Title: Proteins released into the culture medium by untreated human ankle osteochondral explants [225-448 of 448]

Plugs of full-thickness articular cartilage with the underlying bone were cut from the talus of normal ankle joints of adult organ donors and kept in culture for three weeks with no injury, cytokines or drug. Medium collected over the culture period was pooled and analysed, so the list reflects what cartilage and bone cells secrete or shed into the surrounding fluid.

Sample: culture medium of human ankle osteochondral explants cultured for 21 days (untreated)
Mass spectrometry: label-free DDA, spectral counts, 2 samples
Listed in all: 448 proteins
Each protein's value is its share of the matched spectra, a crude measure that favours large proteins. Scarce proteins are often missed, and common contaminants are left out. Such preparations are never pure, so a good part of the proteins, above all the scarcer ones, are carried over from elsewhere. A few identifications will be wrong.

symbol	share (%)	found_in	annotated_in
SPTBN1	0.083	2/2	cytoplasm and cytoskeleton
PRDX6	0.082	2/2	cytoplasm and lysosome
NBL1	0.081	2/2	secreted
ANXA5	0.081	2/2	
MCAM	0.081	2/2	membrane
CCDC80	0.081	2/2	secreted and extracellular space
NCL	0.073	1/2	nucleus and nucleolus
CALR	0.073	1/2	endoplasmic reticulum and cytoplasm
TLN1	0.073	1/2	cell projection and ruffle membrane
HSPA1A	0.073	1/2	cytoplasm and nucleus
RCN1	0.073	1/2	endoplasmic reticulum
PAM	0.073	1/2	cytoplasmic vesicle and secretory vesicle membrane
LMNB2	0.073	1/2	nucleus
HSP90B1	0.073	2/2	endoplasmic reticulum and sarcoplasmic reticulum lumen
CFI	0.073	2/2	secreted and extracellular space
CALU	0.073	2/2	endoplasmic reticulum and Golgi
PRKCSH	0.073	2/2	endoplasmic reticulum
NDNF	0.073	2/2	secreted
CAPG	0.072	2/2	nucleus and cytoplasm
C4B	0.072	2/2	secreted and synapse
CRTAC1	0.072	2/2	secreted and extracellular space
FST	0.072	2/2	secreted and nucleus
NME1	0.072	2/2	cytoplasm and nucleus
ITGBL1	0.072	2/2	secreted
VASN	0.072	2/2	membrane and secreted
EDIL3	0.072	2/2	secreted
MDH2	0.072	2/2	mitochondrion
S100A11	0.072	2/2	cytoplasm and nucleus
CD59	0.072	2/2	cell membrane and secreted
SPOCK1	0.072	2/2	secreted and extracellular space
MMP13	0.072	2/2	secreted and extracellular space
IGFBP6	0.071	2/2	secreted
PTMA	0.071	2/2	nucleus
HLA-A	0.071	2/2	cell membrane and endoplasmic reticulum
LAMB2	0.071	2/2	secreted and extracellular space
H3-3A	0.07	2/2	nucleus and chromosome
IDH1	0.063	1/2	cytoplasm and cytosol
GAS6	0.063	1/2	secreted
LRRC15	0.063	1/2	cell membrane
MMP14	0.062	2/2	cell membrane and melanosome
ALDOC	0.062	2/2	
CAP1	0.062	2/2	cell membrane
PSMA1	0.062	2/2	cytoplasm and nucleus
AOC3	0.062	2/2	cell membrane
HSP90AB1	0.062	2/2	cytoplasm and melanosome
ARHGDIA	0.062	2/2	cytoplasm
SRPX	0.062	2/2	cell surface
CD248	0.062	2/2	membrane
ALPL	0.062	2/2	cell membrane and extracellular vesicle membrane
SRPX2	0.062	2/2	secreted and cytoplasm
PLXDC2	0.062	2/2	membrane
NME2P1	0.062	2/2	
APP	0.062	2/2	cell membrane and membrane
CD55	0.062	2/2	cell membrane and secreted
PLOD3	0.062	2/2	rough endoplasmic reticulum and endoplasmic reticulum
TPM2	0.061	2/2	cytoplasm and cytoskeleton
GSTP1	0.061	2/2	cytoplasm and mitochondrion
NOTCH3	0.061	2/2	cell membrane and nucleus
P0DOX7	0.061	2/2	secreted and cell membrane
S100A6	0.06	2/2	nucleus and cytoplasm
CYCS	0.052	1/2	mitochondrion
TNXB	0.052	1/2	secreted and extracellular space
GLOD4	0.052	1/2	mitochondrion
TBCA	0.052	1/2	cytoplasm and cytoskeleton
SPP2	0.052	1/2	secreted
LDHB	0.052	1/2	cytoplasm and mitochondrion
RRBP1	0.052	1/2	endoplasmic reticulum
PSME1	0.052	1/2	
PSMA5	0.052	2/2	cytoplasm and nucleus
RBMX	0.052	2/2	nucleus
TXNDC5	0.052	2/2	endoplasmic reticulum
EZR	0.052	2/2	apical cell membrane and cell projection
STMN1	0.052	2/2	cytoplasm and cytoskeleton
MDH1	0.052	2/2	cytoplasm and cytosol
SULF1	0.052	2/2	endoplasmic reticulum and Golgi
PTK7	0.052	2/2	membrane and cell junction
CGREF1	0.052	2/2	secreted
CAT	0.052	2/2	peroxisome
CRYAB	0.052	2/2	cytoplasm and nucleus
ANPEP	0.052	2/2	cell membrane
UBA52	0.052	2/2	cytoplasm and nucleus
MGP	0.051	2/2	secreted
PRSS23	0.051	2/2	secreted
P0DOX8	0.051	2/2	secreted and cell membrane
B4GALT1	0.051	2/2	Golgi and cell membrane
BTD	0.051	2/2	secreted and extracellular space
MXRA5	0.051	2/2	secreted
PXDN	0.051	2/2	secreted and extracellular space
COL5A3	0.051	2/2	secreted and extracellular space
PSMA4	0.051	2/2	cytoplasm and nucleus
C1QC	0.051	2/2	secreted and cell surface
RCN3	0.051	2/2	endoplasmic reticulum
YWHAQ	0.051	2/2	cytoplasm
FSCN1	0.051	2/2	cytoplasm and cytosol
P0DOX5	0.051	2/2	secreted and cell membrane
WIF1	0.051	2/2	secreted
SEMA3A	0.051	2/2	secreted
MEGF10	0.051	2/2	cell membrane and cell projection
COL16A1	0.051	2/2	secreted and extracellular space
MFAP2	0.051	2/2	secreted and extracellular space
SH3BGRL	0.051	2/2	cytoplasm and cytosol
TXN	0.05	2/2	nucleus and cytoplasm
LOX	0.05	2/2	secreted and extracellular space
FLT1	0.05	2/2	cell membrane and endosome
GDI2	0.042	1/2	cytoplasm and membrane
DNASE2	0.042	1/2	lysosome
SEPTIN7	0.042	1/2	cytoplasm and chromosome
MRC2	0.042	1/2	membrane
TUBB	0.042	1/2	cytoplasm and cytoskeleton
FKBP10	0.042	1/2	endoplasmic reticulum
CLIC1	0.042	1/2	nucleus and cytoplasm
MYOC	0.042	1/2	secreted and Golgi
DDAH2	0.042	1/2	cytoplasm and mitochondrion
COL9A1	0.042	1/2	secreted and extracellular space
PDIA6	0.042	1/2	endoplasmic reticulum and cell membrane
CAVIN1	0.042	1/2	membrane and caveola
EHD2	0.042	1/2	cell membrane and membrane
DBI	0.042	1/2	endoplasmic reticulum and Golgi
RAD23B	0.042	1/2	nucleus and cytoplasm
ADAM10	0.041	2/2	cell membrane and Golgi
S100A4	0.041	2/2	secreted and nucleus
CDH5	0.041	2/2	cell junction and adherens junction
MYL12A	0.041	2/2	
FAM3C	0.041	2/2	secreted and cytoplasmic vesicle
CLEC3B	0.041	2/2	secreted
FSTL3	0.041	2/2	secreted and nucleus
MT2A	0.041	2/2	
GPX3	0.041	2/2	secreted
CPQ	0.041	2/2	endoplasmic reticulum and Golgi
YWHAB	0.041	2/2	cytoplasm and melanosome
VEGFA	0.041	2/2	cytoplasm and nucleus
AKR1B1	0.041	2/2	cytoplasm
EFEMP1	0.041	2/2	secreted and extracellular space
VCAM1	0.041	2/2	cell membrane and secreted
GALNT2	0.041	2/2	Golgi and secreted
GOT2	0.041	2/2	mitochondrion and cell membrane
MAN1A1	0.041	2/2	Golgi
HNRNPA1	0.041	2/2	nucleus and cytoplasm
LASP1	0.041	2/2	cytoplasm and cell cortex
MATN4	0.041	2/2	secreted
CTSL	0.041	2/2	lysosome and apical cell membrane
PSMA3	0.041	2/2	cytoplasm and nucleus
PEPD	0.041	2/2	
HNRNPK	0.041	2/2	cytoplasm and nucleus
GSTO1	0.041	2/2	cytoplasm and cytosol
LGALS3	0.041	2/2	cytoplasm and nucleus
CFL1	0.041	2/2	nucleus and cytoplasm
HAPLN3	0.041	2/2	secreted and extracellular space
F13A1	0.041	2/2	cytoplasm and secreted
GAA	0.041	2/2	lysosome
ANGPT2	0.041	2/2	secreted
H2BC26	0.041	2/2	nucleus and chromosome
FKBP1A	0.04	2/2	cytoplasm and cytosol
RPS28	0.04	2/2	cytoplasm and cytosol
IGF2	0.04	2/2	secreted
COL14A1	0.039	1/2	secreted and extracellular space
PPIC	0.039	1/2	cytoplasm
CRP	0.031	1/2	secreted
HDGF	0.031	1/2	nucleus and cytoplasm
TPP1	0.031	1/2	lysosome and melanosome
ATP5F1B	0.031	1/2	mitochondrion
TPM1	0.031	1/2	cytoplasm and cytoskeleton
ITGB1	0.031	1/2	cell membrane and cell projection
CRIP2	0.031	1/2	
GM2A	0.031	1/2	lysosome
SOD2	0.031	1/2	mitochondrion
CTSS	0.031	1/2	lysosome and secreted
NRP2	0.031	1/2	membrane and secreted
RNH1	0.031	1/2	cytoplasm and nucleus
COTL1	0.031	1/2	cytoplasm and cytoskeleton
GANAB	0.031	1/2	endoplasmic reticulum and Golgi
RAB1A	0.031	1/2	Golgi and endoplasmic reticulum
GNS	0.031	1/2	lysosome
IFI30	0.031	1/2	secreted and lysosome
GLO1	0.031	1/2	
ILF3	0.031	1/2	nucleus and nucleolus
LIPE	0.031	1/2	cell membrane and membrane
SERPINA6	0.031	1/2	secreted
HNRNPD	0.031	1/2	nucleus and cytoplasm
RAN	0.031	1/2	nucleus and cytoplasm
NT5E	0.031	1/2	cell membrane
PSMA7	0.031	1/2	cytoplasm and nucleus
GNB2	0.031	1/2	cytoplasm and perinuclear region
ADIRF	0.031	2/2	nucleus
HMGN1	0.031	2/2	nucleus and cytoplasm
PSMB4	0.031	2/2	cytoplasm and nucleus
ANGPTL4	0.031	2/2	secreted and extracellular space
SELENOP	0.031	2/2	secreted
GALNT1	0.031	2/2	Golgi and secreted
WDR1	0.031	2/2	cytoplasm and cytoskeleton
IBSP	0.031	2/2	secreted
LMAN2	0.031	2/2	endoplasmic reticulum and Golgi
PSMB7	0.031	2/2	cytoplasm and nucleus
C1QB	0.031	2/2	secreted and cell surface
PSMB5	0.031	2/2	cytoplasm and nucleus
PSMB6	0.031	2/2	cytoplasm and nucleus
DSTN	0.031	2/2	
FTH1	0.031	2/2	cytoplasm and lysosome
ENO2	0.031	2/2	cytoplasm and cell membrane
CSTB	0.031	2/2	cytoplasm and nucleus
MELTF	0.031	2/2	cell membrane
UBE2V1	0.031	2/2	nucleus
BMP1	0.031	2/2	Golgi and secreted
LDLR	0.031	2/2	cell membrane and membrane
CAPZB	0.031	2/2	cytoplasm and cytoskeleton
PLBD2	0.031	2/2	lysosome
SOST	0.031	2/2	secreted and extracellular space
CLTA	0.031	2/2	cytoplasmic vesicle membrane and membrane
PLOD2	0.031	2/2	rough endoplasmic reticulum membrane
BASP1	0.031	2/2	cell membrane and cell projection
LOXL2	0.031	2/2	secreted and extracellular space
DPT	0.031	2/2	secreted and extracellular space
SFRP4	0.031	2/2	secreted
CP	0.031	2/2	secreted
NRP1	0.03	2/2	secreted and mitochondrion
CTHRC1	0.03	2/2	secreted and extracellular space
SRGN	0.03	2/2	cytoplasmic granule and cytolytic granule
RARRES2	0.03	2/2	secreted
COL4A1	0.03	2/2	secreted and extracellular space
CCN3	0.03	2/2	secreted and cytoplasm
HSPE1	0.03	2/2	mitochondrion
STC2	0.03	2/2	secreted
OLFML2A	0.03	2/2	secreted
CNMD	0.03	1/2	secreted and extracellular space